Title: Hs3st1 – Heparan sulfate glucosamine 3-O-sulfotransferase 1, Mus musculus

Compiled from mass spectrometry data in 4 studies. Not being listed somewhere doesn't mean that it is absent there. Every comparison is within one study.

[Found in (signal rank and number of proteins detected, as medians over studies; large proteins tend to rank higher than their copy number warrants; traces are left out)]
* primary neurons — rank 2900 of 9200 (1 study)
* lung fibroblasts — rank 4600 of 7100 (1 study)

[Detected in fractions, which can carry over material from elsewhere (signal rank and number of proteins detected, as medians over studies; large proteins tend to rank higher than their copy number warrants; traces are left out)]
* 8661 pancreatic cancer cells, culture medium — rank 650 of 2600 (1 study)

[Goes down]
* 32 °C vs 37 °C, both in 350 mOsm/l medium [quiescent primary lung fibroblasts from mice, grown to confluence in culture]: 1.9-fold (n=2)
* BB94 vs DMSO [conditioned medium of cultured pancreatic cancer cells derived from KPCP mouse tumors]: 1.9-fold (n=3)